# Proteins in laser-microdissected ducts, metaplasia and PanIN lesions from cancer-free human donor pancreas (rows 1–365 of 6219)

Small regions of roughly a hundred cells were cut by laser from formalin-fixed, paraffin-embedded pancreas sections of cancer-free organ donors, with the regions chosen on H&E-stained slides with help from computational pathology. The pooled regions include histologically normal ducts, acinar-to-ductal metaplasia (ADM) and pancreatic intraepithelial neoplasia (PanIN), the microscopic precursor lesion of pancreatic ductal adenocarcinoma. Proteins were measured by label-free data-independent acquisition mass spectrometry.

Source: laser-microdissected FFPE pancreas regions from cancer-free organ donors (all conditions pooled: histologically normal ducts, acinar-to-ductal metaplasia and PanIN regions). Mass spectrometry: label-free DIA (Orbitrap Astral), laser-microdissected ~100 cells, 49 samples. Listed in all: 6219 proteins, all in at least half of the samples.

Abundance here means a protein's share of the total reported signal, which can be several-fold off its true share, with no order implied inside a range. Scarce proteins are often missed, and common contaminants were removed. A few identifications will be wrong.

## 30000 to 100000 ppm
H2BC5 (Histone H2B type 1-D) [P58876].

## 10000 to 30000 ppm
H2AC21 (Histone H2A type 2-B) [Q8IUE6]; H3-7 (Histone H3-7) [Q5TEC6]; H4C1 (Histone H4) [P62805]; KRT18 (Keratin, type I cytoskeletal 18) [P05783]; KRT19 (Keratin, type I cytoskeletal 19) [P08727]; KRT8 (Keratin, type II cytoskeletal 8) [P05787].

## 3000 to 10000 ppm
ACTB/ACTG1 (Actin, cytoplasmic 1) [P60709]; AGR2 (Anterior gradient protein 2 homolog) [O95994]; ANXA2 (Annexin A2) [P07355]; ANXA4 (Annexin A4) [P09525]; ANXA5 (Annexin A5) [P08758]; ATP5F1A (ATP synthase F(1) complex subunit alpha, mitochondrial) [P25705]; COL1A1 (Collagen alpha-1(I) chain) [P02452]; EEF1A1/EEF1A1P5 (Elongation factor 1-alpha 1) [P68104]; H1-0 (Histone H1.0) [P07305]; H1-4 (Histone H1.4) [P10412]; H2AC20/H2AC18 (Histone H2A type 2-C) [Q16777]; H3-3A (Histone H3.3) [P84243]; HNRNPA2B1 (Heterogeneous nuclear ribonucleoproteins A2/B1) [P22626]; HNRNPC (Heterogeneous nuclear ribonucleoproteins C1/C2) [P07910]; HSPA1A/HSPA1B (Heat shock 70 kDa protein 1A) [P0DMV8]; HSPB1 (Heat shock protein beta-1) [P04792]; KRT7 (Keratin, type II cytoskeletal 7) [P08729]; LMNA (Prelamin-A/C) [P02545]; LYZ (Lysozyme C) [P61626].
PGC (Gastricsin) [P20142]; PPIA (Peptidyl-prolyl cis-trans isomerase A) [P62937]; PRDX2 (Peroxiredoxin-2) [P32119]; PRDX5 (Peroxiredoxin-5, mitochondrial) [P30044]; S100A6 (Protein S100-A6) [P06703]; SRSF3 (Serine/arginine-rich splicing factor 3) [P84103]; TPM4 (Tropomyosin alpha-4 chain) [P67936]; TUBA1A (Tubulin alpha-1A chain) [Q71U36]; UBB/UBC/RPS27A/… (Polyubiquitin-B) [P0CG47]; YWHAZ (14-3-3 protein zeta/delta) [P63104].

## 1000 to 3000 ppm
ACTN4 (Alpha-actinin-4) [O43707]; ADH1C (Alcohol dehydrogenase 1C) [P00326]; AKR1C3 (Aldo-keto reductase family 1 member C3) [P42330]; AKR1D1 (Aldo-keto reductase family 1 member D1) [P51857]; ALB (Albumin) [P02768]; ALDH1A1 (Aldehyde dehydrogenase 1A1) [P00352]; ALDH2 (Aldehyde dehydrogenase, mitochondrial) [P05091]; ALDOA (Fructose-bisphosphate aldolase A) [P04075]; ANXA3 (Annexin A3) [P12429]; ARPC4 (Actin-related protein 2/3 complex subunit 4) [P59998]; ATP1A1 (Sodium/potassium-transporting ATPase subunit alpha-1) [P05023]; ATP1B1 (Sodium/potassium-transporting ATPase subunit beta-1) [P05026]; ATP5F1B (ATP synthase F(1) complex subunit beta, mitochondrial) [P06576]; BAZ1A (Bromodomain adjacent to zinc finger domain protein 1A) [Q9NRL2]; BRD10 (Uncharacterized bromodomain-containing protein 10) [Q5HYC2]; CA2 (Carbonic anhydrase 2) [P00918]; CALM1/CALM2/CALM3 (Calmodulin-1) [P0DP23]; CFL1 (Cofilin-1) [P23528]; CLIC1 (Chloride intracellular channel protein 1) [O00299]; COL1A2 (Collagen alpha-2(I) chain) [P08123]; COL3A1 (Collagen alpha-1(III) chain) [P02461]; CPA1 (Carboxypeptidase A1) [P15085]; CPB1 (Carboxypeptidase B) [P15086].
CRYZ (Quinone oxidoreductase) [Q08257]; CTSD (Cathepsin D) [P07339]; DDX39B (Spliceosome RNA helicase DDX39B) [Q13838]; EFTUD2 (116 kDa U5 small nuclear ribonucleoprotein component) [Q15029]; EIF4A2 (Eukaryotic initiation factor 4A-II) [Q14240]; ENO1 (Alpha-enolase) [P06733]; EZR (Ezrin) [P15311]; GANAB (Neutral alpha-glucosidase AB) [Q14697]; GAPDH (Glyceraldehyde-3-phosphate dehydrogenase) [P04406]; GPX2 (Glutathione peroxidase 2) [P18283]; GSTA2 (Glutathione S-transferase A2) [P09210]; GSTP1 (Glutathione S-transferase P) [P09211]; HNRNPD (Heterogeneous nuclear ribonucleoprotein D0) [Q14103]; HNRNPK (Heterogeneous nuclear ribonucleoprotein K) [P61978]; HNRNPU (Heterogeneous nuclear ribonucleoprotein U) [Q00839]; HSP90AA1 (Heat shock protein HSP 90-alpha) [P07900]; HSP90AB1 (Heat shock protein HSP 90-beta) [P08238]; HSP90B1 (Endoplasmin) [P14625]; HSPA5 (Endoplasmic reticulum chaperone BiP) [P11021]; HSPA6 (Heat shock 70 kDa protein 6) [P17066]; HSPA8 (Heat shock cognate 71 kDa protein) [P11142]; HSPE1 (10 kDa heat shock protein, mitochondrial) [P61604]; IDH1 (Isocitrate dehydrogenase [NADP] cytoplasmic) [O75874].
LDHA (L-lactate dehydrogenase A chain) [P00338]; LGALS3 (Galectin-3) [P17931]; LGALS4 (Galectin-4) [P56470]; LMNB2 (Lamin-B2) [Q03252]; LUZP1 (Leucine zipper protein 1) [Q86V48]; MACROH2A1 (Core histone macro-H2A.1) [O75367]; MDH2 (Malate dehydrogenase, mitochondrial) [P40926]; MT-CO2 (Cytochrome c oxidase subunit 2) [P00403]; MUC5B (Mucin-5B) [Q9HC84]; MVP (Major vault protein) [Q14764]; MYH9 (Myosin-9) [P35579]; MYL6 (Myosin light polypeptide 6) [P60660]; NCL (Nucleolin) [P19338]; NME2 (Nucleoside diphosphate kinase B) [P22392]; P4HB (Protein disulfide-isomerase) [P07237]; PARK7 (Parkinson disease protein 7) [Q99497]; PCBP1 (Poly(rC)-binding protein 1) [Q15365]; PDIA3 (Protein disulfide-isomerase A3) [P30101]; PDIA6 (Protein disulfide-isomerase A6) [Q15084]; PDLIM1 (PDZ and LIM domain protein 1) [O00151]; PEBP1 (Phosphatidylethanolamine-binding protein 1) [P30086]; PFN1 (Profilin-1) [P07737]; PGK1 (Phosphoglycerate kinase 1) [P00558].
PHB1 (Prohibitin 1) [P35232]; PHB2 (Prohibitin-2) [Q99623]; PKM (Pyruvate kinase PKM) [P14618]; PPA1 (Inorganic pyrophosphatase) [Q15181]; PRDX1 (Peroxiredoxin-1) [Q06830]; PRDX3 (Thioredoxin-dependent peroxide reductase, mitochondrial) [P30048]; PRSS1 (Serine protease 1) [P07477]; PRSS2 (Trypsin-2) [P07478]; PSMA1 (Proteasome subunit alpha type-1) [P25786]; RPL13 (Large ribosomal subunit protein eL13) [P26373]; RPS26 (Small ribosomal subunit protein eS26) [P62854]; RPS3 (Small ribosomal subunit protein uS3) [P23396]; RPS6 (Small ribosomal subunit protein eS6) [P62753]; RPS9 (Small ribosomal subunit protein uS4) [P46781]; RPSA (Small ribosomal subunit protein uS2) [P08865]; S100A10 (Protein S100-A10) [P60903]; S100A11 (Protein S100-A11) [P31949]; SELENBP1 (Methanethiol oxidase) [Q13228]; SFPQ (Splicing factor, proline- and glutamine-rich) [P23246]; SLC25A3 (Solute carrier family 25 member 3) [Q00325]; SRSF6 (Serine/arginine-rich splicing factor 6) [Q13247]; SRSF7 (Serine/arginine-rich splicing factor 7) [Q16629]; TKT (Transketolase) [P29401].
TPI1 (Triosephosphate isomerase) [P60174]; TRAP1 (Heat shock protein 75 kDa, mitochondrial) [Q12931]; TUBA4A (Tubulin alpha-4A chain) [P68366]; TUBB (Tubulin beta chain) [P07437]; TXN (Thioredoxin) [P10599]; YWHAB (14-3-3 protein beta/alpha) [P31946]; YWHAE (14-3-3 protein epsilon) [P62258].

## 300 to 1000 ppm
ABCB6 (ATP-binding cassette sub-family B member 6) [Q9NP58]; ACAA2 (3-ketoacyl-CoA thiolase, mitochondrial) [P42765]; AGR3 (Anterior gradient protein 3) [Q8TD06]; AHCY (Adenosylhomocysteinase) [P23526]; AHNAK (Neuroblast differentiation-associated protein AHNAK) [Q09666]; AK2 (Adenylate kinase 2, mitochondrial) [P54819]; AKR1A1 (Aldo-keto reductase family 1 member A1) [P14550]; AKR1B10 (Aldo-keto reductase family 1 member B10) [O60218]; ALDH9A1 (4-trimethylaminobutyraldehyde dehydrogenase) [P49189]; ANP32A (Acidic leucine-rich nuclear phosphoprotein 32 family member A) [P39687]; ANXA1 (Annexin A1) [P04083]; ANXA10 (Annexin A10) [Q9UJ72]; ANXA11 (Annexin A11) [P50995]; APRT (Adenine phosphoribosyltransferase) [P07741]; ARF4 (ADP-ribosylation factor 4) [P18085]; ARPC2 (Actin-related protein 2/3 complex subunit 2) [O15144]; ARPC3 (Actin-related protein 2/3 complex subunit 3) [O15145]; ASL (Argininosuccinate lyase) [P04424]; ASS1 (Argininosuccinate synthase) [P00966]; ATP5F1C (ATP synthase F(1) complex subunit gamma, mitochondrial) [P36542]; ATP5F1D (ATP synthase F(1) complex subunit delta, mitochondrial) [P30049].
ATP5IF1 (ATPase inhibitor, mitochondrial) [Q9UII2]; ATP5MG (ATP synthase F(0) complex subunit g, mitochondrial) [O75964]; BANF1 (Barrier-to-autointegration factor) [O75531]; CALR (Calreticulin) [P27797]; CANX (Calnexin) [P27824]; CAP1 (Adenylyl cyclase-associated protein 1) [Q01518]; CAPG (Macrophage-capping protein) [P40121]; CAPN1 (Calpain-1 catalytic subunit) [P07384]; CAPN2 (Calpain-2 catalytic subunit) [P17655]; CAPNS1 (Calpain small subunit 1) [P04632]; CAPZA1 (F-actin-capping protein subunit alpha-1) [P52907]; CBR1 (Carbonyl reductase [NADPH] 1) [P16152]; CCT8 (T-complex protein 1 subunit theta) [P50990]; CEL (Bile salt-activated lipase) [P19835]; CELA3A (Chymotrypsin-like elastase family member 3A) [P09093]; CES1 (Liver carboxylesterase 1) [P23141]; CKMT1A (Creatine kinase U-type, mitochondrial) [P12532]; CLTC (Clathrin heavy chain 1) [Q00610]; CLU (Clusterin) [P10909]; CMBL (Carboxymethylenebutenolidase homolog) [Q96DG6]; CMPK1 (UMP-CMP kinase) [P30085].
CNDP2 (Cytosolic non-specific dipeptidase) [Q96KP4]; COPA (Coatomer subunit alpha) [P53621]; COPB1 (Coatomer subunit beta) [P53618]; COX5A (Cytochrome c oxidase subunit 5A, mitochondrial) [P20674]; COX6C (Cytochrome c oxidase subunit 6C) [P09669]; CS (Citrate synthase, mitochondrial) [O75390]; CTNNA1 (Catenin alpha-1) [P35221]; CTNNB1 (Catenin beta-1) [P35222]; CTNND1 (Catenin delta-1) [O60716]; CTRB2 (Chymotrypsinogen B2) [Q6GPI1]; CYB5R3 (NADH-cytochrome b5 reductase 3) [P00387]; DDAH1 (N(G),N(G)-dimethylarginine dimethylaminohydrolase 1) [O94760]; DDOST (Dolichyl-diphosphooligosaccharide--protein glycosyltransferase 48 kDa subunit) [P39656]; DDT (D-dopachrome decarboxylase) [P30046]; DDX17 (Probable ATP-dependent RNA helicase DDX17) [Q92841]; DHX9 (ATP-dependent RNA helicase A) [Q08211]; DLST (Dihydrolipoyllysine-residue succinyltransferase component of 2-oxoglutarate dehydrogenase complex, mitochondrial) [P36957]; DSP (Desmoplakin) [P15924]; DSTN (Destrin) [P60981]; ECHS1 (Enoyl-CoA hydratase, mitochondrial) [P30084]; EEF1B2 (Elongation factor 1-beta) [P24534].
EEF1D (Elongation factor 1-delta) [P29692]; EEF1G (Elongation factor 1-gamma) [P26641]; EEF2 (Elongation factor 2) [P13639]; ETFB (Electron transfer flavoprotein subunit beta) [P38117]; FARSB (Phenylalanine--tRNA ligase beta subunit) [Q9NSD9]; FAU (Ubiquitin-like FUBI-ribosomal protein eS30 fusion protein) [P62861]; FBL (rRNA 2'-O-methyltransferase fibrillarin) [P22087]; FBN1 (Fibrillin-1) [P35555]; FBP1 (Fructose-1,6-bisphosphatase 1) [P09467]; FLNB (Filamin-B) [O75369]; FUBP1 (Far upstream element-binding protein 1) [Q96AE4]; GDI2 (Rab GDP dissociation inhibitor beta) [P50395]; GFPT1 (Glutamine--fructose-6-phosphate aminotransferase [isomerizing] 1) [Q06210]; GLO1 (Lactoylglutathione lyase) [Q04760]; GLOD4 (Glyoxalase domain-containing protein 4) [Q9HC38]; GLUD1 (Glutamate dehydrogenase 1, mitochondrial) [P00367]; GMDS (GDP-mannose 4,6 dehydratase) [O60547]; GNAI3 (Guanine nucleotide-binding protein G(i) subunit alpha-3) [P08754]; GNG12 (Guanine nucleotide-binding protein G(I)/G(S)/G(O) subunit gamma-12) [Q9UBI6]; GOT2 (Aspartate aminotransferase, mitochondrial) [P00505]; GSN (Gelsolin) [P06396].
GSR (Glutathione reductase, mitochondrial) [P00390]; GSTO1 (Glutathione S-transferase omega-1) [P78417]; H1-5 (Histone H1.5) [P16401]; H2BC26 (Histone H2B type 3-B) [Q8N257]; HADHA (Trifunctional enzyme subunit alpha, mitochondrial) [P40939]; HADHB (Trifunctional enzyme subunit beta, mitochondrial) [P55084]; HDGF (Hepatoma-derived growth factor) [P51858]; HINT1 (Adenosine 5'-monophosphoramidase HINT1) [P49773]; HMGA1 (High mobility group protein HMG-I/HMG-Y) [P17096]; HMGB1 (High mobility group protein B1) [P09429]; HNRNPA1 (Heterogeneous nuclear ribonucleoprotein A1) [P09651]; HNRNPA3 (Heterogeneous nuclear ribonucleoprotein A3) [P51991]; HNRNPAB (Heterogeneous nuclear ribonucleoprotein A/B) [Q99729]; HNRNPF (Heterogeneous nuclear ribonucleoprotein F) [P52597]; HNRNPH1 (Heterogeneous nuclear ribonucleoprotein H) [P31943]; HNRNPL (Heterogeneous nuclear ribonucleoprotein L) [P14866]; HNRNPM (Heterogeneous nuclear ribonucleoprotein M) [P52272]; HNRNPR (Heterogeneous nuclear ribonucleoprotein R) [O43390]; HP1BP3 (Heterochromatin protein 1-binding protein 3) [Q5SSJ5]; HSD17B10 (3-hydroxyacyl-CoA dehydrogenase type-2) [Q99714]; HSPA9 (Stress-70 protein, mitochondrial) [P38646].
HSPD1 (60 kDa heat shock protein, mitochondrial) [P10809]; ILF2 (Interleukin enhancer-binding factor 2) [Q12905]; IQGAP1 (Ras GTPase-activating-like protein IQGAP1) [P46940]; IQGAP2 (Ras GTPase-activating-like protein IQGAP2) [Q13576]; KHSRP (Far upstream element-binding protein 2) [Q92945]; LAMP1 (Lysosome-associated membrane glycoprotein 1) [P11279]; LAMP2 (Lysosome-associated membrane glycoprotein 2) [P13473]; LAP3 (Cytosol aminopeptidase) [P28838]; LASP1 (LIM and SH3 domain protein 1) [Q14847]; LMNB1 (Lamin-B1) [P20700]; MAOA (Amine oxidase [flavin-containing] A) [P21397]; MATR3 (Matrin-3) [P43243]; MDH1 (Malate dehydrogenase, cytoplasmic) [P40925]; MYH14 (Myosin-14) [Q7Z406]; NDUFA13 (NADH dehydrogenase [ubiquinone] 1 alpha subcomplex subunit 13) [Q9P0J0]; NES (Nestin) [P48681]; NHERF1 (Na(+)/H(+) exchange regulatory cofactor NHE-RF1) [O14745]; NONO (Non-POU domain-containing octamer-binding protein) [Q15233]; NPM1 (Nucleophosmin) [P06748]; NQO1 (NAD(P)H dehydrogenase [quinone] 1) [P15559]; PCBP2 (Poly(rC)-binding protein 2) [Q15366].
PCYOX1 (Prenylcysteine oxidase 1) [Q9UHG3]; PDIA4 (Protein disulfide-isomerase A4) [P13667]; PGM1 (Phosphoglucomutase-1) [P36871]; PIGR (Polymeric immunoglobulin receptor) [P01833]; PLEC (Plectin) [Q15149]; PLS1 (Plastin-1) [Q14651]; PNLIP (Pancreatic triacylglycerol lipase) [P16233]; PPIB (Peptidyl-prolyl cis-trans isomerase B) [P23284]; PRDX6 (Peroxiredoxin-6) [P30041]; PRPF19 (Pre-mRNA-processing factor 19) [Q9UMS4]; PSME1 (Proteasome activator complex subunit 1) [Q06323]; PTBP1 (Polypyrimidine tract-binding protein 1) [P26599]; PYGB (Glycogen phosphorylase, brain form) [P11216]; RAB10 (Ras-related protein Rab-10) [P61026]; RAB11B (Ras-related protein Rab-11B) [Q15907]; RAB1A (Ras-related protein Rab-1A) [P62820]; RAB8A (Ras-related protein Rab-8A) [P61006]; RAC2 (Ras-related C3 botulinum toxin substrate 2) [P15153]; RACK1 (Small ribosomal subunit protein RACK1) [P63244]; RALY (RNA-binding protein Raly) [Q9UKM9]; RBMX (RNA-binding motif protein, X chromosome) [P38159].
RPL10A (Large ribosomal subunit protein uL1) [P62906]; RPL12 (Large ribosomal subunit protein uL11) [P30050]; RPL14 (Large ribosomal subunit protein eL14) [P50914]; RPL15 (Large ribosomal subunit protein eL15) [P61313]; RPL18 (Large ribosomal subunit protein eL18) [Q07020]; RPL19 (Large ribosomal subunit protein eL19) [P84098]; RPL22 (Large ribosomal subunit protein eL22) [P35268]; RPL23A (Large ribosomal subunit protein uL23) [P62750]; RPL27A (Large ribosomal subunit protein uL15) [P46776]; RPL29 (Large ribosomal subunit protein eL29) [P47914]; RPL31 (Large ribosomal subunit protein eL31) [P62899]; RPL34 (Large ribosomal subunit protein eL34) [P49207]; RPL35 (Large ribosomal subunit protein uL29) [P42766]; RPL4 (Large ribosomal subunit protein uL4) [P36578]; RPL6 (Large ribosomal subunit protein eL6) [Q02878]; RPL7A (Large ribosomal subunit protein eL8) [P62424]; RPL8 (Large ribosomal subunit protein uL2) [P62917]; RPL9 (Large ribosomal subunit protein uL6) [P32969]; RPLP0 (Large ribosomal subunit protein uL10) [P05388]; RPLP2 (Large ribosomal subunit protein P2) [P05387]; RPN1 (Dolichyl-diphosphooligosaccharide--protein glycosyltransferase subunit 1) [P04843].
RPN2 (Dolichyl-diphosphooligosaccharide--protein glycosyltransferase subunit 2) [P04844]; RPS10 (Small ribosomal subunit protein eS10) [P46783]; RPS11 (Small ribosomal subunit protein uS17) [P62280]; RPS13 (Small ribosomal subunit protein uS15) [P62277]; RPS14 (Small ribosomal subunit protein uS11) [P62263]; RPS16 (Small ribosomal subunit protein uS9) [P62249]; RPS18 (Small ribosomal subunit protein uS13) [P62269]; RPS2 (Small ribosomal subunit protein uS5) [P15880]; RPS25 (Small ribosomal subunit protein eS25) [P62851]; RPS28 (Small ribosomal subunit protein eS28) [P62857]; RPS3A (Small ribosomal subunit protein eS1) [P61247]; RPS4X (Small ribosomal subunit protein eS4, X isoform) [P62701]; RPS5 (Small ribosomal subunit protein uS7) [P46782]; RPS7 (Small ribosomal subunit protein eS7) [P62081]; RPS8 (Small ribosomal subunit protein eS8) [P62241]; RRBP1 (Ribosome-binding protein 1) [Q9P2E9]; S100P (Protein S100-P) [P25815]; SERPINA3 (Alpha-1-antichymotrypsin) [P01011]; SERPINB1 (Leukocyte elastase inhibitor) [P30740]; SERPINB6 (Serpin B6) [P35237]; SET (Protein SET) [Q01105].
SLC25A5 (ADP/ATP translocase 2) [P05141]; SNRNP70 (U1 small nuclear ribonucleoprotein 70 kDa) [P08621]; SNRPB (Small nuclear ribonucleoprotein-associated proteins B and B') [P14678]; SNRPD2 (Small nuclear ribonucleoprotein Sm D2) [P62316]; SNRPD3 (Small nuclear ribonucleoprotein Sm D3) [P62318]; SNU13 (NHP2-like protein 1) [P55769]; SOD2 (Superoxide dismutase [Mn], mitochondrial) [P04179]; SPINK1 (Serine protease inhibitor Kazal-type 1) [P00995]; SPTA1 (Spectrin alpha chain, erythrocytic 1) [P02549]; SPTAN1 (Spectrin alpha chain, non-erythrocytic 1) [Q13813]; SRI (Sorcin) [P30626]; SRSF1 (Serine/arginine-rich splicing factor 1) [Q07955]; SRSF2 (Serine/arginine-rich splicing factor 2) [Q01130]; SSR4 (Translocon-associated protein subunit delta) [P51571]; ST3GAL1 (CMP-N-acetylneuraminate-beta-galactosamide-alpha-2,3-sialyltransferase 1) [Q11201]; STARD10 (START domain-containing protein 10) [Q9Y365]; SUB1 (Activated RNA polymerase II transcriptional coactivator p15) [P53999]; TAF15 (TATA-binding protein-associated factor 2N) [Q92804]; TAGLN2 (Transgelin-2) [P37802]; TALDO1 (Transaldolase) [P37837]; TMED9 (Transmembrane emp24 domain-containing protein 9) [Q9BVK6].
TMEM109 (Voltage-gated monoatomic cation channel TMEM109) [Q9BVC6]; TPM3 (Tropomyosin alpha-3 chain) [P06753]; TRA2B (Transformer-2 protein homolog beta) [P62995]; TRIM28 (Transcription intermediary factor 1-beta) [Q13263]; TRPV3 (Transient receptor potential cation channel subfamily V member 3) [Q8NET8]; TSPAN8 (Tetraspanin-8) [P19075]; TUBB3 (Tubulin beta-3 chain) [Q13509]; TUBB4B (Tubulin beta-4B chain) [P68371]; TUFM (Elongation factor Tu, mitochondrial) [P49411]; UBA1 (Ubiquitin-like modifier-activating enzyme 1) [P22314]; UQCRC1 (Cytochrome b-c1 complex subunit 1, mitochondrial) [P31930]; UQCRFS1 (Cytochrome b-c1 complex subunit Rieske, mitochondrial) [P47985]; VCL (Vinculin) [P18206]; VCP (Transitional endoplasmic reticulum ATPase) [P55072]; VDAC1 (Non-selective voltage-gated ion channel VDAC1) [P21796]; VIM (Vimentin) [P08670]; WDR1 (WD repeat-containing protein 1) [O75083]; XRCC5 (X-ray repair cross-complementing protein 5) [P13010]; XRCC6 (X-ray repair cross-complementing protein 6) [P12956]; YWHAG (14-3-3 protein gamma) [P61981].

Histones and the ductal epithelial keratins KRT19, KRT8 and KRT18 lead the list, with KRT7 further down, as expected for small, cell-dense epithelial cuttings. The secreted proteins AGR2, MUC5B, lysozyme and gastricsin (PGC) rank high, consistent with the mucinous, gastric-type differentiation typical of PanIN. Acinar digestive enzymes such as PRSS1 and CPB1 also appear, likely from metaplastic or adjacent acinar tissue.